Macaca mulatta NPDC1 Neural proliferation, differentiation and control 1

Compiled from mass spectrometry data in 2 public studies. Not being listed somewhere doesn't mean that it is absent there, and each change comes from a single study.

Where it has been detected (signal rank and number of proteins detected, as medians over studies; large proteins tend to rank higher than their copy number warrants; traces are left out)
cerebrospinal fluid  no. 490 of 750 (1 study)
pituitary gland  no. 2800 of 7200 (1 study)
hypothalamus  no. 3800 of 6100 (1 study)